**Chaetomium thermophilum Elongation factor 1-alpha (CTHT_0012210) [G0S136]**

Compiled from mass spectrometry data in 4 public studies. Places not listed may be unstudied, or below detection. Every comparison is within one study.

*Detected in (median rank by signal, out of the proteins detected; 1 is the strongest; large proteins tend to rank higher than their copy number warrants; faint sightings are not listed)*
- cultured cells; no. 1 of 5000 (1 study)
- mycelium; no. 3 of 3700 (1 study)

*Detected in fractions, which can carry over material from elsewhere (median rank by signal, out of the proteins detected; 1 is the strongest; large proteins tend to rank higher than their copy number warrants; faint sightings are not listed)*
- cultured cells, high-molecular-weight SEC fractions; no. 11 of 3000 (1 study)

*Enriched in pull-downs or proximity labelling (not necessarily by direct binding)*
- anti-FLAG pull-downs from Chaetomium thermophilum membranes; SND3-TwinStrep/CCDC47-FLAG pull-down vs wild-type control pull-down: 2-fold (n=4)